OsJ_23692 – CMP/dCMP-type deaminase domain-containing protein in Oryza sativa

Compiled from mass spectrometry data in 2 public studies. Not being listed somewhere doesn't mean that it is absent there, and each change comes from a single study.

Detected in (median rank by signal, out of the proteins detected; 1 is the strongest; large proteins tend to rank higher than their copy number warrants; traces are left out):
seed; rank 3100 of 6000 (1 study)
leaf; rank 3800 of 7700 (2 studies, 3000 to 4600)

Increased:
150 mM NaCl (12 h) vs untreated, in leaves of two-week-old hydroponically grown rice plants: 1.9-fold (n=3)

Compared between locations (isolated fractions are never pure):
seed vs leaf, in Oryza sativa: 1.6-fold higher (n=3)